Title: Undecylic acid

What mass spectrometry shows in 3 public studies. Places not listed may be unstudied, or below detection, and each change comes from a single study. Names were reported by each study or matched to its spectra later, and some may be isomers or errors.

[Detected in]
jejunum lumen (Homo sapiens) | 1 study
blood serum (Homo sapiens) | 1 study
heart (Mus musculus) | 1 study